# EXOC3, Exocyst complex component 3, Gallus gallus

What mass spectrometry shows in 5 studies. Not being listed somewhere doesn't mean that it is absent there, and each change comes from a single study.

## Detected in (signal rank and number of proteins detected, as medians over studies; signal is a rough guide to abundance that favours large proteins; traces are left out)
brain: no. 2100 of 6300 (1 study)
DT40 cells: no. 2500 of 5100 (2 studies, 2400 to 2700)
chondrogenic micromass culture: no. 3000 of 5900 (1 study)
midbrain: no. 3600 of 5800 (1 study)